**Sus scrofa BOLA1 BolA family member 1 [F1SDF8]**

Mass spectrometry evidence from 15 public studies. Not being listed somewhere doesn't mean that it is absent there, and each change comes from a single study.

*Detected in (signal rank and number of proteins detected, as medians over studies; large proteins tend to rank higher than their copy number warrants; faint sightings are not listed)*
pancreatic ductal organoids; no. 1400 of 8300 (1 study)
liver; no. 1800 of 5600 (1 study)
granulosa cells; no. 1600 of 4300 (1 study)
pancreas; no. 2300 of 6500 (2 studies, 1900 to 2700)
heart left ventricle; no. 1800 of 3500 (1 study)
skeletal muscle; no. 1700 of 3000 (1 study)
longissimus dorsi muscle; no. 2300 of 5100 (1 study)
left ventricle; no. 2600 of 5000 (1 study)
right ventricle; no. 2600 of 5000 (1 study)
anterior pituitary cells; no. 3100 of 6400 (1 study)
distal colon; no. 2200 of 3200 (1 study)
lung; no. 3200 of 6100 (1 study)
right atrium; no. 2900 of 5200 (1 study)
endometrium; no. 3000 of 5100 (1 study)
left atrium; no. 3000 of 5200 (1 study)
cerebral cortex; no. 2800 of 4600 (1 study)
lung; no. 3200 of 4600 (1 study)